Zinc finger protein 512B (ZNF512B), Homo sapiens

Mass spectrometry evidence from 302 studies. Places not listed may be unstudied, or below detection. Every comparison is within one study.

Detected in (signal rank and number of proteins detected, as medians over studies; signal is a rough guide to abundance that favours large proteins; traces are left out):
• NCI-H929 cells; #180 of 8500 (1 study)
• JJN-3 cells; #350 of 8400 (1 study)
• brain organoids (Homo sapiens with Oropouche virus); #1100 of 5200 (1 study)
• diffuse intrinsic pontine glioma cells; #610 of 1200 (1 study)
• NCI-H1568 cells; #1600 of 7200 (1 study)
• C-28/I2 cells; #1200 of 3800 (1 study)
• MCF7 and T47D cells; #1700 of 7400 (1 study)
• MOLT-4 cells; #1500 of 5600 (2 studies, 1300 to 1700)
• iPSC-derived neural cells; #1900 of 8300 (1 study)
• Flp-In T-REx 293 cells; #2000 of 8300 (1 study)
• BT-20 cells; #2100 of 8100 (1 study)
• 1BR3-hTERT cells; #2000 of 7400 (1 study)
• cortical organoids; #1900 of 6100 (1 study)
• Ishikawa cells; #2100 of 6800 (1 study)
• LGG275 astrocytoma cells; #1800 of 5300 (1 study)
• soleus muscle; #2000 of 5800 (1 study)
• neurons; #2000 of 5800 (1 study)
• NCI-H660 cells; #2600 of 9500 (1 study)
• ARPE-19 cells; #2500 of 8300 (1 study)
• D283 Med cells; #2700 of 9600 (1 study)
• RH36 cells; #1900 of 4300 (1 study)
• iPSC-derived neuronal cells; #2600 of 7600 (1 study)
• HepG2 cells; #2600 of 7800 (12 studies, middle half 2300 to 3700)
• A549-ACE2 cells (Homo sapiens with Severe acute respiratory syndrome-related coronavirus); #2200 of 5700 (1 study)
• T-ALL cells; #2600 of 7500 (1 study)
• OCI-Ly1 cells; #2600 of 7900 (1 study)
• CD34+ hematopoietic stem/progenitor cells; #2500 of 7000 (1 study)
• A549-ACE2 cells; #2300 of 6000 (2 studies, 310 to 4400)
• MCF-7 cells; #2600 of 7000 (14 studies, middle half 1400 to 3700)
• cancer cell lines; #2800 of 7300 (1 study)
• PSN1 cells; #3100 of 8900 (1 study)
• KCNR cells; #3100 of 8700 (1 study)
• OCI-AML3 cells; #1800 of 2900 (1 study)
• double-positive cells; #2500 of 5800 (1 study)
• SCC13 cells; #2200 of 4400 (1 study)
• LP-1 cells; #3000 of 8100 (1 study)
• glioma stem cells; #3200 of 8500 (2 studies, 3000 to 3500)
• SK-MEL-2 cells; #2800 of 6600 (1 study)
• HaCaT cells (Homo sapiens with Human alphaherpesvirus 1); #2800 of 6600 (1 study)
• Hs 578T cells; #2700 of 5800 (1 study)
• SU.86.86 cells; #3200 of 7900 (1 study)
• tumor; #2800 of 6200 (1 study)
• 22Rv1 cells; #2900 of 6600 (2 studies, 2900 to 3000)
• VCaP cells; #2900 of 6300 (2 studies, 2200 to 3500)
• fibroblasts (Homo sapiens with Human betaherpesvirus 5); #3000 of 6900 (1 study)
• midbrain organoids; #2900 of 6300 (1 study)
• MEL202 R625G-DEG cells; #3300 of 7900 (1 study)
• BeWo b30 cells; #2100 of 3400 (1 study)
• neural progenitor cells; #3000 of 6700 (2 studies, 3000 to 3100)
• A549-ACE2 cells (Homo sapiens with Severe acute respiratory syndrome coronavirus 2); #3000 of 6000 (2 studies, 1800 to 4100)
• NCI-H2030 cells; #2900 of 5600 (2 studies)
• myotubes; #2700 of 4800 (1 study)
• OV231 cells; #3300 of 7200 (1 study)
• renal proximal tubular epithelial cells; #3400 of 7500 (1 study)
• glioblastoma cells; #3600 of 8700 (2 studies, 3000 to 4300)
• BT-549 cells; #3300 of 7200 (2 studies, 2900 to 3800)
• pancreatic cancer cells; #3000 of 5900 (2 studies, 2200 to 3900)
• HFFF-TERT fibroblasts (Homo sapiens with Human betaherpesvirus 5); #3100 of 6200 (1 study)
• renal proximal tubular epithelial cells (Homo sapiens with BK polyomavirus); #3500 of 7500 (1 study)
• kidney; #3200 of 6400 (1 study)
• KBM-7 cells; #3500 of 7500 (1 study)
• iPSC-derived astrocytes (Homo sapiens with JC polyomavirus); #3500 of 7600 (1 study)
• N/TERT-1 keratinocytes; #3400 of 6900 (1 study)
• skin tumor; #3300 of 6500 (1 study)
• THP-1 cells; #2900 of 5100 (3 studies, 2100 to 3400)
• telencephalic organoids; #3100 of 5900 (1 study)
• cultured breast cell line; #3400 of 6900 (1 study)
• AC16 cells (Homo sapiens with Severe acute respiratory syndrome coronavirus 2); #2800 of 4400 (1 study)
• HEK293T cells; #3200 of 5800 (17 studies, middle half 2900 to 4500)
• pancreatic neuroendocrine neoplasm; #3500 of 7000 (1 study)
• iPSC-derived cardioids; #2800 of 4600 (1 study)
• low-grade serous ovarian carcinoma cell lines; #3100 of 5500 (1 study)
• OVCAR-3 cells; #3900 of 8700 (2 studies, 2500 to 5300)
• urothelial cells (Homo sapiens with BK polyomavirus); #3700 of 7500 (1 study)
• TT cells; #3800 of 8100 (1 study)
• MD55A3 cells; #3700 of 7700 (1 study)
• iPSC-derived cardiomyocytes; #3900 of 8500 (2 studies, 3700 to 4200)
• urothelial cells; #3700 of 7500 (1 study)
• MAST109 cells; #4000 of 8700 (1 study)
• SK-OV-3 cells; #2700 of 3900 (1 study)
• A549 cells (Homo sapiens with Influenza A virus); #4000 of 8600 (1 study)
• bone marrow plasma cells; #3400 of 5900 (1 study)
• hTERT RPE-1 cells; #3700 of 7100 (1 study)
• T47D cells; #3400 of 6200 (2 studies, 3300 to 3600)
• COR-L24 cells; #4000 of 8500 (1 study)
• naive T cells; #3200 of 5400 (1 study)
• KYSE-270 cells; #4000 of 8300 (1 study)
• induced neurons; #4100 of 8700 (2 studies, 3800 to 4400)
• WaGa cells (Homo sapiens with Merkel cell polyomavirus); #2900 of 4200 (1 study)
• MIA PaCa-2 cells; #3600 of 6500 (2 studies, 3000 to 4100)
• OPM-2 cells; #4000 of 8100 (1 study)
• breast; #3400 of 5900 (1 study)
• SUM159PT cells; #3600 of 6400 (2 studies, 3200 to 4000)
• ovarian clear cell carcinoma cells; #3500 of 6100 (1 study)
• HLE-B3 cells; #3100 of 4600 (1 study)
• cerebral organoids; #3800 of 7200 (4 studies, 2400 to 4200)
• CD4+CCR6+ T cells; #3200 of 5000 (1 study)
• valve interstitial cells; #3900 of 7600 (1 study)
• Caco-2 cells; #3600 of 6300 (2 studies, 3000 to 4200)
• BT-474 cells; #3600 of 6100 (3 studies, 1900 to 4700)
• SK-BR-3 cells; #3500 of 5700 (2 studies, 3400 to 3500)
• SaOS-2 cells; #3800 of 7000 (1 study)
• HEK293 cells; #3900 of 7200 (20 studies, middle half 3400 to 4800)
• K029A cells; #3800 of 6600 (1 study)
• LNCaP cells; #4300 of 8800 (1 study)
• BE(2)-C cells; #4000 of 7400 (1 study)
• embryonic stem cells; #4400 of 9000 (3 studies, 3000 to 4400)
• embryoid bodies; #3900 of 7200 (1 study)
• TIG-3 cells; #3800 of 6700 (1 study)
• fibroblasts; #4000 of 7300 (3 studies, 2700 to 5100)
• MCF10A cells; #3600 of 6000 (2 studies, 3300 to 3900)
• HEK293T cells (Homo sapiens with Severe acute respiratory syndrome coronavirus 2); #3400 of 5200 (1 study)
• EBC-1 cells; #3900 of 7100 (1 study)
• choroid plexus organoids; #3700 of 6300 (1 study)
• mesenchymal stem cells; #3900 of 6900 (2 studies, 3800 to 4000)
• iPSC-derived macrophages; #4500 of 9100 (1 study)
• Merkel cell carcinoma xenograft tumor (Homo sapiens with Mus musculus); #4900 of 11000 (1 study)
• memory T cells; #3500 of 5500 (1 study)
• CD4+ T cells; #4200 of 7700 (2 studies, 3300 to 5000)
• prostate cancer organoids; #4000 of 7100 (1 study)
• HMC3 cells; #4300 of 8100 (2 studies, 4100 to 4400)
• luminal progenitor cells; #3600 of 5800 (1 study)
• Calu-3 cells; #4100 of 7400 (2 studies, 3900 to 4400)
• SH-SY5Y cells; #4500 of 8700 (7 studies, 890 to 6600)
• skin fibroblasts; #3900 of 6500 (2 studies, 2800 to 5000)
• NB1 cells; #4400 of 8300 (2 studies, 3000 to 5800)
• PEO1 cells; #3800 of 6300 (1 study)
• SK-MEL-28 cells; #5000 of 11000 (1 study)
• SW620 cells; #4300 of 7900 (1 study)
• RD cells; #4300 of 7700 (2 studies, 2900 to 5600)
• retinal pigment epithelium; #4100 of 7100 (1 study)
• iPSC-derived neurons; #4400 of 8100 (3 studies, 4200 to 4900)
• foreskin fibroblasts; #4200 of 7200 (1 study)
• HT-1080 cells; #4600 of 8500 (2 studies, 4500 to 4600)
• Caco-2 cells (Homo sapiens with Severe acute respiratory syndrome coronavirus 2); #4300 of 7400 (1 study)
• T-REx-293 cells; #4200 of 7100 (2 studies, 3200 to 5200)
• A549 cells; #4300 of 7400 (4 studies, 3700 to 6200)
• peripheral blood mononuclear cells; #3900 of 5900 (1 study)
• MDA-MB-231 cells; #4500 of 8200 (6 studies, 3000 to 6500)
• THP-1 macrophages; #4000 of 6300 (2 studies, 3100 to 4900)
• HaCaT cells; #4400 of 7500 (2 studies, 3200 to 5600)
• HAP1 cells; #4300 of 7200 (6 studies, 1800 to 5800)
• Calu-3 cells (Homo sapiens with Severe acute respiratory syndrome coronavirus 2); #4400 of 7400 (3 studies, 3000 to 4400)
• mobilized peripheral blood CD34+ cells; #4600 of 8300 (1 study)
• VL-17A cells; #4000 of 6100 (1 study)
• SK-N-BE(2) cells (Homo sapiens with Human alphaherpesvirus 3); #3800 of 5600 (1 study)
• MDA-MB-468 cells; #5300 of 11000 (1 study)
• medulloblastoma; #4600 of 8200 (1 study)
• SW480 cells; #4600 of 7900 (1 study)
• LPS141 cells; #4200 of 6600 (1 study)
• medulloblastoma tumor; #4700 of 8300 (1 study)
• AML cells; #4000 of 6000 (1 study)
• induced pluripotent stem cells; #4600 of 7900 (4 studies, 4100 to 5200)
• SK-N-BE(2) cells; #4200 of 6600 (2 studies, 3400 to 5100)
• SKOV3-IP1 cells; #4200 of 6300 (1 study)
• K562 cells; #4600 of 7700 (7 studies, 2500 to 5400)
• SK-MEL-147 cells; #4700 of 8000 (1 study)
• Mast97 cells; #5000 of 8700 (1 study)
• 293T cells; #4600 of 7600 (1 study)
• BLM cells; #4700 of 7700 (1 study)
• 293T cells (Homo sapiens with Severe acute respiratory syndrome coronavirus 2); #4700 of 7600 (1 study)
• kidney tubular epithelial cells; #5100 of 9200 (1 study)
• iPSC-derived midbrain dopaminergic neurons; #4500 of 6800 (2 studies, 4300 to 4600)
• cultured cancer cells; #5000 of 8300 (1 study)
• A375 cells; #4900 of 8000 (3 studies, 4600 to 5100)
• leukemic stem/progenitor cells; #4800 of 7800 (1 study)
• lentoid bodies; #5100 of 8700 (1 study)
• Jurkat cells; #4900 of 7500 (5 studies, 4400 to 5300)
• metastatic pancreatic ductal adenocarcinoma tumor; #4800 of 7000 (1 study)
• ovarian tumor; #5200 of 8100 (2 studies, 4200 to 6100)
• PC-3 cells; #5200 of 8300 (2 studies, 5000 to 5500)
• HFFF-TERT fibroblasts (Homo sapiens with human cytomegalovirus); #4900 of 7300 (1 study)
• THP-1 macrophages (Homo sapiens with Vaccinia virus); #4900 of 7200 (1 study)
• fibroblasts (Homo sapiens with Murine respirovirus); #5000 of 7300 (1 study)
• H441 cells; #5200 of 7700 (2 studies, 5000 to 5400)
• iPSC-derived retinal pigment epithelium; #5100 of 7600 (1 study)
• Huh7 cells; #6200 of 11000 (1 study)
• HCT116 cells; #5700 of 9000 (3 studies, 5000 to 6300)
• endothelial colony forming cells; #5500 of 8300 (1 study)
• prostate cancer cells; #6000 of 9600 (1 study)
• prefrontal cortex; #5700 of 8500 (1 study)
• PANC-1 cells; #5500 of 7800 (1 study)
• HUVEC; #5800 of 8900 (2 studies, 5500 to 6200)
• lung; #6300 of 9800 (2 studies, 5100 to 7400)
• 1321N1 cells; #6900 of 11000 (1 study)

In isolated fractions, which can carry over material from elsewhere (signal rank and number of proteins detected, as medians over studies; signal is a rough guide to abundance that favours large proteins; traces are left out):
• RPE1 cells, chromatin; #1000 of 4600 (1 study)
• HEK293 cells, chromatin; #1200 of 4500 (1 study)

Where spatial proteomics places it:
• nucleus; NCI-H2009 cells, NCI-H727 cells, HEK293 cells, iNeurons
• chromatin; THP-1 cells, CFBE41o- cells

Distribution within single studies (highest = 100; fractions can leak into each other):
• MCF7 cells 100, HCC70 cells 64, HCC1569 cells 61, SK-BR-3 cells 59, down to HCC1954 cells 36
• MCF7 cells 100, HCC1419 cells 93, CAL-51 cells 61, MDA-MB-157 cells 59, down to HCC38 cells 36
• HCC2157 cells 100, SUM185PE cells 84, HCC1937 cells 80, MDA-MB-453 cells 76, down to MDA-MB-468 cells 41
• MOLT-4 cells 100, DND-41 cells 84, MOLT-3 cells 80, CCRF-CEM cells 79, down to SEM cells 17
• CAL-33 cells 100, HEK293T cells 71, Jurkat cells 67, SK-N-AS cells 40
• RPE1 cells 100, HEK293T cells 96, HCT116 cells 44, U2OS cells 39
• SNU-182 cells 100, HepG2 cells 67, HuH-1 cells 46, PH5CH hepatocytes 39, down to Huh7 cells 6
• MCF7 cells 100, NCI-H2030 cells 79, SK-MEL-147 cells 41, BLM cells 40, down to A431 cells 6
• SNU-182 cells 100, HepG2 cells 67, HuH-1 cells 46, PH5CH cells 39, down to Huh7 cells 6
• fractions of neural stem cells: nucleus 100, whole 24, cytosol 10
• MOLM-16 cells 100, NOMO-1 cells 49, K562 cells 44

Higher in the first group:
• HIV-1 and SARS-CoV-2 co-infection vs mock — primary human brain astrocytes cultured from healthy cortical tissue — 1.4× (n=3)
• development group (neonates and infants) vs children and adults — brain microvessels isolated from post-mortem human cortex — 3.1× (n=10)
• day 120 vs day 0 of differentiation — human cerebral organoids derived from stem cells — 1.5× (n=4)
• cortical organoids (IDMA medium) vs undifferentiated iPSCs — 10-week cortical organoids differentiated from human induced pluripotent stem cells vs human induced pluripotent stem cells (UCLiOO017-A-1 line) — quantified only in IDMA organoid (n=3)
• cortical organoids (BrainPhys medium) vs undifferentiated iPSCs — 10-week cortical organoids differentiated from human induced pluripotent stem cells vs human induced pluripotent stem cells (UCLiOO017-A-1 line) — quantified only in BrainPhys organoid (n=3)
• invasive carcinoma vs FOXJ1-negative epithelium — laser-microdissected epithelial cells from human fallopian tube lesions and high-grade serous carcinoma — 1.7× (n=6)
• chronic heat stress 39 °C for 1 day vs 37 °C, wild type — human HEK293T cells — 1.5× (n=3)
• cPDS vs untreated — human HEK293T cells — 1.5× (n=5)
• day 7 of neuronal induction vs undifferentiated iPSCs — human iPSC-derived cells carrying doxycycline-inducible NGN2, cultured feeder-free — 1.7× (n=3)
• day 14 of neuronal induction vs undifferentiated iPSCs — human iPSC-derived cells carrying doxycycline-inducible NGN2, cultured feeder-free — 1.8× (n=3)
• iPSC 201B7 vs parental dermal fibroblasts — human induced pluripotent stem cells 201B7 vs human dermal fibroblasts HDF1388 in culture — 1.5× (n=3)
• day 60 vs day 5 of maturation, cTnC D65A mutant — human iPSC-derived cardiomyocytes — 2.4× (n=3)
• day 28 of neuronal differentiation vs undifferentiated iPSCs — human KOLF2.1J iPSCs differentiated into neurons in culture — 1.5× (n=5)
• day 7 of differentiation vs day 0 iPSCs — human Ff-I01 iPSCs differentiated into hepatocyte-like cells in 2D culture — 3.9× (n=3)
• day 9 of differentiation vs day 0 iPSCs — human Ff-I01 iPSCs differentiated into hepatocyte-like cells in 2D culture — 4.6× (n=3)
• day 11 of differentiation vs day 0 iPSCs — human Ff-I01 iPSCs differentiated into hepatocyte-like cells in 2D culture — 6.3× (n=3)
• day 13 of differentiation vs day 0 iPSCs — human Ff-I01 iPSCs differentiated into hepatocyte-like cells in 2D culture — 5.3× (n=3); this study has 2 more such comparisons
• differentiation day 2 (48 h) vs proliferating myoblasts (day -1) — immortalized human KM155C25 skeletal muscle satellite cells — 1.5× (n=3)
• differentiation day 3 (72 h) vs proliferating myoblasts (day -1) — immortalized human KM155C25 skeletal muscle satellite cells — 1.6× (n=3)
• differentiation day 4 (96 h) vs proliferating myoblasts (day -1) — immortalized human KM155C25 skeletal muscle satellite cells — 1.7× (n=3)
• co-culture with neural progenitor cells vs spheroids alone — human MCF-7 breast cancer cells FACS-sorted from 3D spheroids — 2.1× (n=4)
• E14 (1 µM, 18 h) vs DMSO — human MM.1S multiple myeloma cells — 4.6× (n=4)
• DOT1L inhibitor plus EZH2 inhibitor vs DMSO — human OCI-Ly18 diffuse large B cell lymphoma cells — 3× (n=4)
• 2% DMSO vs N2B27 medium without DMSO — human naive pluripotent stem cells differentiated in 2D culture toward trophectoderm — 1.5×

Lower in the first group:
• PeS-9 (4 µM, 48 h) vs DMSO vehicle — human 22Rv1 prostate cancer cells — 2× (n=3)
• CR-1-31-B (10 nM, 36 h) vs DMSO — human A375 melanoma cells — 1.6× (n=4)
• DZNep vs vehicle, mock-infected — human A549-ACE2 cells — 5.3× (n=4)
• EBV infection (2 days) vs uninfected — primary B cells isolated from human peripheral blood and cultured — 1.6× (n=3)
• EBV infection (4 days) vs uninfected — primary B cells isolated from human peripheral blood and cultured — 1.8× (n=3)
• EBV infection (7 days) vs uninfected — primary B cells isolated from human peripheral blood and cultured — 1.7× (n=3)
• EBV infection (14 days) vs uninfected — primary B cells isolated from human peripheral blood and cultured — 1.4× (n=3)
• EBV infection (28 days) vs uninfected — primary B cells isolated from human peripheral blood and cultured — 1.4× (n=3)
• SARS-CoV-2 infection (24 h) vs mock — human Calu-3 cells — 1.3× (n=3)
• covalent PIN1 inhibitor CL41 vs DMSO — cultured human cells — 1.5× (n=2)
• covalent PIN1 inhibitor CL71 vs DMSO — cultured human cells — 1.5× (n=2)
• doxycycline-induced EWSR1-FLI1 knockdown vs untreated — human EW-7 Ewing sarcoma cells with doxycycline-inducible EWSR1-FLI1 shRNA — 1.7× (n=3)
• 5 µM FRB44 vs untreated — patient-derived GNS166 glioma stem cells cultured as adherent neural stem cell cultures — 2.4× (n=4)
• 5 µM FRB56 vs untreated — patient-derived GNS166 glioma stem cells cultured as adherent neural stem cell cultures — 2.5× (n=4)
• gefitinib-resistant HCC827/GR vs parental HCC827 — human HCC827 lung adenocarcinoma cells — 1.7× (n=3)
• auxin-induced UPF1 depletion (24 h) vs DMSO — human HCT116 cells with auxin-inducible degron-tagged UPF1 — 2× (n=4)
• 0.2 mM CoCl2 (24 h) vs untreated — human HEK293T cells — 1.7× (n=3)
• 14 days on 2D polystyrene vs day 0 — CD34-positive hematopoietic stem cells from mobilized peripheral blood of healthy donors, expanded in vitro — 1.6× (n=4)
• induced hepatocytes vs iPSCs, both control — induced hepatocytes differentiated from human iPSCs in culture vs human induced pluripotent stem cells — quantified only in iPSC control (n=5)
• day 2 vs day 0 of neuronal differentiation — H9 human embryonic stem cells differentiating into induced neurons by NGN2 induction — 1.6× (n=2)
• day 4 vs day 0 of neuronal differentiation — H9 human embryonic stem cells differentiating into induced neurons by NGN2 induction — 1.5× (n=2)
• day 6 vs day 0 of neuronal differentiation — H9 human embryonic stem cells differentiating into induced neurons by NGN2 induction — 2.1× (n=2)
• day 8 vs day 0 of neuronal differentiation — H9 human embryonic stem cells differentiating into induced neurons by NGN2 induction — 1.6× (n=2); this study has 2 more such comparisons
• TGF-β1 (10 days) vs untreated — human MCF10A cells — 1.5× (n=2)
• palbociclib (7 days) vs DMSO, serum-free medium for the last 24 h — human MDA-MB-231 breast cancer cells — 1.4× (n=3)
• RMC-7977 (168 h) vs DMSO — human PANC-1 pancreatic cancer cells — 2.3× (n=3)
• 5 uM brequinar (7 days) vs DMSO — human PaTu-8902 pancreatic cancer cells — 1.6× (n=3)
• day 18 vs day 0 of neuronal induction, 2D culture — human ReNcell neural stem cells differentiated into neurons — 1.6× (n=2)
• 10-fold excess cysteine vs complete medium (24 h) — human SKBR3 cells — 1.6× (n=3)
• Semliki Forest virus infection vs mock — human THP-1 cells — 2× (n=4)
• temozolomide for 21 days vs untreated — human U251 glioblastoma cells under continuous temozolomide treatment — 1.5× (n=5)
• TBXT-inhibiting DARPin D4 vs control DARPin E3_5, both with non-targeting sgRNA — human UM-Chor1 chordoma cells expressing Cas9 — 1.6× (n=3)

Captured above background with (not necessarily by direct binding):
• BirA*-GR pull-down vs BirA* alone, both with dexamethasone — BioID streptavidin pull-downs of BirA*-GR from human Flp-In T-REx 293 cells vs streptavidin pull-downs of BirA* control from human Flp-In T-REx 293 cells — 36× (n=2)
• ADAR1 p110 wild-type bait vs GFP control bait, no interferon — tagged-bait pull-downs from human Flp-In T-REx 293 cells — quantified only in p110 WT untreated (n=3)
• ADAR1 p150 wild-type bait vs GFP control bait, no interferon — tagged-bait pull-downs from human Flp-In T-REx 293 cells — quantified only in p150 WT untreated (n=2)
• ADAR1 p110 wild-type bait vs GFP control bait, interferon treated — tagged-bait pull-downs from human Flp-In T-REx 293 cells — quantified only in p110 WT IFN (n=3)
• ADAR1 p150 wild-type bait vs GFP control bait, interferon treated — tagged-bait pull-downs from human Flp-In T-REx 293 cells — quantified only in p150 WT IFN (n=3)
• wild-type envelope pull-down vs control pull-down — anti-FLAG pull-downs from human HaCaT keratinocytes expressing FLAG-tagged dengue virus envelope protein — 3.5× (n=3)
• HDAC1-FLAG pull-down vs control pull-down — anti-FLAG pull-downs from human HAP1 cells — 35× (n=3)
• KAT6A wild-type pull-down vs GFP alone — anti-FLAG pull-downs from human HEK293 cells stably expressing FLAG-HA-tagged proteins — quantified only in KAT6A wild-type (n=2)
• KAT6A WH1 KQ-AA mutant pull-down vs GFP alone — anti-FLAG pull-downs from human HEK293 cells stably expressing FLAG-HA-tagged proteins — quantified only in KAT6A WH1 mutant (n=3)
• EPOP wild-type pull-down vs GFP alone — anti-FLAG pull-downs from human HEK293 cells stably expressing FLAG-HA-EPOP vs anti-FLAG pull-downs from human HEK293 cells stably expressing FLAG-HA-GFP — 3.2× (n=4)
• EPOP L40A pull-down vs GFP alone — anti-FLAG pull-downs from human HEK293 cells stably expressing FLAG-HA-EPOP vs anti-FLAG pull-downs from human HEK293 cells stably expressing FLAG-HA-GFP — 4.2× (n=4)
• EPOP C-terminal mutant pull-down vs GFP alone — anti-FLAG pull-downs from human HEK293 cells stably expressing FLAG-HA-EPOP vs anti-FLAG pull-downs from human HEK293 cells stably expressing FLAG-HA-GFP — 3.6× (n=4)
• EHMT2-BirA*Flag pull-down vs BirA*Flag alone — streptavidin pull-downs from human HEK293 cells — 34× (n=3)
• tLT330-BirA*Flag pull-down vs BirA*Flag alone — streptavidin pull-downs from human HEK293 cells — 3.6× (n=3)
• EGFP-MAST1 truncation mast116 pull-down vs EGFP alone — GFP-Trap pull-downs from human HEK293 cells overexpressing EGFP-tagged constructs — 9.8× (n=3)
• N-terminal BirA-PAX3-FOXO1 proximity labelling vs BirA alone — streptavidin pull-downs of biotinylated proteins from human HEK293T cells — 18× (n=4)
• C-terminal BirA-PAX3-FOXO1 proximity labelling vs BirA alone — streptavidin pull-downs of biotinylated proteins from human HEK293T cells — 9.2× (n=4)
• organic solvent extraction followed by Ti4+-IMAC capture vs total cell lysate — human 293T cells — quantified only in Ti4+-IMAC capture (n=3)
• MAFG miniTurbo pull-down (DMSO) vs NLS-miniTurbo control — streptavidin pull-downs of biotinylated proteins from human HEK293T cells expressing miniTurbo fusions — 230× (n=2)
• MBD3-3xFLAG pull-down vs untagged control pull-down — anti-FLAG pull-downs from nuclear extract of human induced pluripotent stem cells — quantified only in MBD3-FLAG (n=3)
• H3K9me3-targeted ProtA-Turbo vs IgG-targeted control — streptavidin pull-downs after antibody-targeted ProtA-Turbo biotinylation in human MCF7 cells — 2.6× (n=3)
• myc-BioID2-MAF short isoform pull-down vs myc-BioID2 alone — streptavidin pull-downs of biotinylated proteins from human MCF7 cells — 3.8× (n=2)
• His6-Max pull-down vs His6-GFP control pull-down — His6-tagged bait pull-downs on m-IMAC columns from human MCF-7 cell lysate — 3.1× (n=3, technical repeats)
• IRF9-TurboID vs TurboID-GFP, both with IFN-α2 for 120 min — streptavidin pull-downs of biotinylated proteins from human MRC-5/hTERT lung fibroblasts expressing TurboID fusions — quantified only in IRF9 120 min (n=3)
• EZH2 ProtA-TurboID vs IgG control, after DMSO — human NCI-H69 small cell lung cancer cells — 2.2× (n=3)
• SUMO2/3 pull-down vs IgG control pull-down, vehicle-treated — RIME chromatin pull-downs from human VCaP cells — quantified only in SUMO DMSO vehicle (n=3)

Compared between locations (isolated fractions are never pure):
• nucleus vs cytosol, resting cells — Homo sapiens CD4+ T cells — 8.8× higher (n=3)
• nucleus vs cytoplasm in mock-infected cells — Homo sapiens cultured cells — quantified only in mock nucleus (n=4)
• nuclear fraction vs cytoplasmic fraction — Homo sapiens HEK293F cells — quantified only in nucleus input (n=4)
• HepG2 cells vs PH5CH hepatocytes — Homo sapiens — 1.6× higher (n=3)
• nucleus vs whole cell input — human neural stem cells — 3.9× higher (n=4)
• nucleus vs cytosol — human neural stem cells — 9.8× higher (n=4)
• hSYN1::dTomato+ neurons vs SOX2::EGFP+ progenitors at day 40 — Homo sapiens — 1.8× higher (n=3)
• hSYN1::dTomato+ neurons vs SOX2::EGFP+ progenitors at day 60 — Homo sapiens — 1.5× higher (n=3)
• hSYN1::dTomato+ neurons vs SOX2::EGFP+ progenitors at day 90 — Homo sapiens — 1.4× higher (n=3)

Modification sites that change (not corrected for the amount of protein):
• S409 phosphorylation (Q96KM6): CT45 siRNA vs control siRNA, untreated — human 59M ovarian cancer cells — 2× lower (n=4)
• S409 phosphorylation (Q96KM6): cisplatin for 24 h vs untreated, V5 control cells — human OVCAR5 ovarian cancer cells — 2× lower (n=4)
• S409 phosphorylation (Q96KM6): cisplatin for 24 h vs untreated, V5-CT45 cells — human OVCAR5 ovarian cancer cells — 2× lower (n=4)
• S665 phosphorylation (Q96KM6): DYRK1B-SFB overexpression (doxycycline, 36 h) vs DYRK1B control line — human RPE1 epithelial cells — 1.4× lower (n=2)
• T677 phosphorylation (Q96KM6): 10% serum (10 min) vs untreated — human BT-474 cells — 2.7× lower (n=4)
• T852 phosphorylation (Q96KM6): DYRK1A(WT)-SFB overexpression vs parental — human RPE-1 retinal pigment epithelial cells — 1.6× lower (n=4)
• T852 phosphorylation (Q96KM6): kinase-dead DYRK1A(K188R)-SFB vs wild-type DYRK1A-SFB overexpression — human RPE-1 retinal pigment epithelial cells — 1.3× higher (n=4)